Title: Josd1 Josephin-1, Mus musculus

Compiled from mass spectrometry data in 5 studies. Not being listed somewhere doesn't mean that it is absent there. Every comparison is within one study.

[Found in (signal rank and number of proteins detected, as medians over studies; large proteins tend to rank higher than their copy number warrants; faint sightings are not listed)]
• brain | #6000 of 9400 (1 study)

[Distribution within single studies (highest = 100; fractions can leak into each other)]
• fractions of 4T1 cells: small extracellular vesicles 100, motile vesicles 43, blebbisomes 26, large extracellular vesicles 17

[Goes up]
• primary B cells from mouse lymph nodes; activated vs naive: quantified only in Activated control (n=3)

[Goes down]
• tibial bone marrow of adult male C57BL/6JCrl mice; adenine-induced chronic kidney disease vs control diet, both vehicle-treated: 1.6x (n=5)

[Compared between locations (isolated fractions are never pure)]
• extracellular vesicles from mouse 4T1 breast cancer cells; MoVes vs small EVs: 2.1x lower (n=3)

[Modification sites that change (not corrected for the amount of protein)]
• S15 phosphorylation (Q9DBJ6): mouse 3T3-L1 adipocytes differentiated in culture; dexamethasone vs untreated, both unstimulated: 5.4x higher (n=4)